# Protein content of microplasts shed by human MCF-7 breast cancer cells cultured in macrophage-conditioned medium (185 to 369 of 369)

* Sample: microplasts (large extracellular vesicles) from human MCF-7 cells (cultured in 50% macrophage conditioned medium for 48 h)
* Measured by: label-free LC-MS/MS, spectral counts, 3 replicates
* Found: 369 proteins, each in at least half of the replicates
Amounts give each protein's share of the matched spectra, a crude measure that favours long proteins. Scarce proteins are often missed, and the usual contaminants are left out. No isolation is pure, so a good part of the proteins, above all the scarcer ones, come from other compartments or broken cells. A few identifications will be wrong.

| id | share (%) | detected in |
| --- | --- | --- |
| YBX3 | 0.15 | 2/3 |
| B4DY90 | 0.15 | 2/3 |
| COX6B1 | 0.15 | 3/3 |
| B4DS05 | 0.15 | 2/3 |
| PLOD3 | 0.15 | 2/3 |
| A0A140VJS9 | 0.15 | 2/3 |
| PPP2CA | 0.15 | 2/3 |
| RPL38 | 0.14 | 3/3 |
| MAPRE1 | 0.14 | 3/3 |
| HNRNPDL | 0.14 | 3/3 |
| A8K3K1 | 0.14 | 3/3 |
| RBMX | 0.14 | 3/3 |
| HSD17B10 | 0.14 | 3/3 |
| PRDX6 | 0.14 | 3/3 |
| LOC392647 | 0.14 | 3/3 |
| PSMB3 | 0.14 | 3/3 |
| NUDT5 | 0.14 | 3/3 |
| HEL-S-303 | 0.14 | 3/3 |
| SFPQ | 0.14 | 3/3 |
| PSMB2 | 0.14 | 3/3 |
| ZC3H15 | 0.14 | 3/3 |
| RCN1 | 0.14 | 3/3 |
| RPL26 | 0.14 | 3/3 |
| RPL11 | 0.14 | 3/3 |
| RPL27A | 0.14 | 3/3 |
| CTTN | 0.14 | 3/3 |
| RAC1 | 0.14 | 3/3 |
| H2BC11 | 0.14 | 3/3 |
| ECHS1 | 0.14 | 3/3 |
| HNRNPU | 0.14 | 3/3 |
| UROD | 0.14 | 3/3 |
| RAP1B | 0.14 | 3/3 |
| PPAT | 0.13 | 3/3 |
| DLST | 0.13 | 3/3 |
| RPL19 | 0.13 | 3/3 |
| DFFA | 0.13 | 3/3 |
| EIF6 | 0.13 | 3/3 |
| STUB1 | 0.13 | 3/3 |
| SETSIP | 0.13 | 3/3 |
| TXN | 0.12 | 2/3 |
| SDHB | 0.12 | 3/3 |
| PHB | 0.12 | 3/3 |
| PRDX4 | 0.12 | 3/3 |
| WARS | 0.12 | 3/3 |
| PAFAH1B1 | 0.12 | 3/3 |
| TUFM | 0.12 | 3/3 |
| GLUD1 | 0.12 | 2/3 |
| RPL7A | 0.12 | 3/3 |
| ETFB | 0.12 | 3/3 |
| B4DJ30 | 0.12 | 2/3 |
| YBX1 | 0.11 | 3/3 |
| CACYBP | 0.11 | 2/3 |
| B4DR52 | 0.11 | 2/3 |
| TFAM | 0.11 | 2/3 |
| UCHL1 | 0.11 | 2/3 |
| UAP1 | 0.11 | 2/3 |
| RPS6 | 0.11 | 3/3 |
| DDX3X | 0.11 | 3/3 |
| RPS7 | 0.11 | 3/3 |
| CPOX | 0.11 | 3/3 |
| TCP1 | 0.11 | 3/3 |
| SNX3 | 0.11 | 3/3 |
| TIMM8A | 0.11 | 3/3 |
| RPS5 | 0.11 | 3/3 |
| EIF1AY | 0.11 | 3/3 |
| LSM3 | 0.11 | 3/3 |
| PSMA6 | 0.11 | 3/3 |
| A8K1D2 | 0.11 | 3/3 |
| MAP4 | 0.11 | 3/3 |
| A8K588 | 0.11 | 3/3 |
| B4DT31 | 0.11 | 3/3 |
| RPS18 | 0.11 | 3/3 |
| RPS25 | 0.11 | 3/3 |
| B2R8R5 | 0.11 | 3/3 |
| HEL-S-67p | 0.11 | 3/3 |
| HEL-S-64p | 0.11 | 3/3 |
| BANF1 | 0.11 | 3/3 |
| H3F3B | 0.11 | 3/3 |
| SRSF7 | 0.11 | 3/3 |
| HNRPD | 0.11 | 3/3 |
| SFRS3 | 0.11 | 3/3 |
| PEPD | 0.11 | 3/3 |
| TXNRD1 | 0.1 | 2/3 |
| HSP90AB1 | 0.1 | 2/3 |
| HEL-S-276 | 0.1 | 2/3 |
| B2RA03 | 0.1 | 2/3 |
| CPNE1 | 0.1 | 2/3 |
| SARS | 0.1 | 2/3 |
| FKBP3 | 0.1 | 3/3 |
| ARPC4-TTLL3 | 0.1 | 3/3 |
| GOT2 | 0.1 | 3/3 |
| ACO2 | 0.1 | 3/3 |
| PSMB1 | 0.1 | 3/3 |
| DCTPP1 | 0.1 | 3/3 |
| ESD | 0.093 | 3/3 |
| DUT | 0.093 | 3/3 |
| GRSF1 | 0.093 | 3/3 |
| ERP44 | 0.093 | 3/3 |
| B2RDG0 | 0.093 | 3/3 |
| BTF3 | 0.089 | 2/3 |
| APEX1 | 0.089 | 2/3 |
| H3BNC9 | 0.089 | 2/3 |
| FHL1 | 0.089 | 2/3 |
| LRRC47 | 0.089 | 2/3 |
| RPL17-C18orf32 | 0.089 | 2/3 |
| MYG1 | 0.089 | 2/3 |
| AK2 | 0.089 | 2/3 |
| CCT8 | 0.088 | 3/3 |
| HEL-75 | 0.088 | 3/3 |
| A0A1U9X972 | 0.088 | 3/3 |
| DLD | 0.088 | 3/3 |
| A0A140VK41 | 0.088 | 3/3 |
| DKFZp686M24262 | 0.088 | 3/3 |
| DBN1 | 0.088 | 3/3 |
| DBNL | 0.088 | 3/3 |
| RPL7 | 0.088 | 3/3 |
| B3KNB4 | 0.088 | 3/3 |
| SARS2 | 0.088 | 3/3 |
| EIF4A2 | 0.088 | 3/3 |
| SLIRP | 0.088 | 3/3 |
| RPS23 | 0.088 | 3/3 |
| SERBP1 | 0.088 | 3/3 |
| PTGES3 | 0.088 | 3/3 |
| A0A109NGN6 | 0.088 | 3/3 |
| B4DMN1 | 0.087 | 2/3 |
| YARS1 | 0.084 | 2/3 |
| DDB1 | 0.084 | 2/3 |
| NARS1 | 0.084 | 2/3 |
| HEL-S-100n | 0.084 | 2/3 |
| VPS35 | 0.084 | 2/3 |
| HARS1 | 0.083 | 2/3 |
| RPS27A | 0.083 | 2/3 |
| PAICS | 0.083 | 2/3 |
| PFKP | 0.078 | 2/3 |
| G3BP1 | 0.073 | 2/3 |
| GRPEL1 | 0.073 | 2/3 |
| PPP1R14B | 0.073 | 2/3 |
| AKT1S1 | 0.073 | 2/3 |
| CFL2 | 0.073 | 2/3 |
| COPB2 | 0.073 | 2/3 |
| A8K6A2 | 0.073 | 2/3 |
| B2RB23 | 0.073 | 2/3 |
| I1SRC5 | 0.073 | 2/3 |
| PSMD9 | 0.073 | 2/3 |
| RPL23 | 0.073 | 2/3 |
| CRYZ | 0.073 | 2/3 |
| EIF2S3 | 0.073 | 2/3 |
| RPL15 | 0.068 | 2/3 |
| PITRM1 | 0.068 | 2/3 |
| RNPEP | 0.068 | 2/3 |
| TOMM34 | 0.068 | 2/3 |
| DNAJC2 | 0.068 | 2/3 |
| OGDH | 0.068 | 2/3 |
| EIF3S9 | 0.068 | 2/3 |
| A8K6V3 | 0.068 | 2/3 |
| RPL10A | 0.068 | 2/3 |
| YWHAE/FAM22A | 0.068 | 2/3 |
| AARS1 | 0.068 | 2/3 |
| CORO1B | 0.067 | 2/3 |
| HEBP2 | 0.067 | 2/3 |
| F4ZW66 | 0.067 | 2/3 |
| A8K3M9 | 0.057 | 2/3 |
| B2RBR9 | 0.057 | 2/3 |
| PCNA | 0.057 | 2/3 |
| KHSRP | 0.057 | 2/3 |
| SKP1 | 0.057 | 2/3 |
| ASNS | 0.057 | 2/3 |
| Q53HU7 | 0.057 | 2/3 |
| B2R4C0 | 0.052 | 2/3 |
| PARP1 | 0.052 | 2/3 |
| UBAP2 | 0.052 | 2/3 |
| GNAS | 0.052 | 2/3 |
| RCC2 | 0.052 | 2/3 |
| CMPK1 | 0.052 | 2/3 |
| ACTR3 | 0.052 | 2/3 |
| SORD | 0.052 | 2/3 |
| ETFA | 0.052 | 2/3 |
| A0A140VK27 | 0.052 | 2/3 |
| A0A1B0GU03 | 0.052 | 2/3 |
| TXNDC12 | 0.052 | 2/3 |
| PFDN6 | 0.052 | 2/3 |
| HADH | 0.052 | 2/3 |
| B2R983 | 0.052 | 2/3 |
| A8K6Q8 | 0.052 | 2/3 |
| ELOB | 0.052 | 2/3 |